Trypanosoma cruzi C4B63_47g31, adenylate kinase [A0A2V2V3D6]

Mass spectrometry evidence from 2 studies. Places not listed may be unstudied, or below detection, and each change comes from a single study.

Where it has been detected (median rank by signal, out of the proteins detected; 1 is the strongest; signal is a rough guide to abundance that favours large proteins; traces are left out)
cultured cells (Trypanosoma cruzi with Rattus norvegicus) — #430 of 3100 (1 study)
trypomastigotes — #890 of 2300 (1 study)
cultured cells — #1700 of 3200 (1 study)

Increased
Trypanosoma cruzi Sylvio X10 metacyclic trypomastigotes purified from culture vs Trypanosoma cruzi Sylvio X10 epimastigotes from axenic culture; metacyclic trypomastigotes vs epimastigotes: 1.6x (n=4)
Trypanosoma cruzi Sylvio X10 amastigotes purified from infected H9-C2 cardiomyocyte cultures vs Trypanosoma cruzi Sylvio X10 epimastigotes from axenic culture; amastigotes vs epimastigotes: 6.1x (n=4)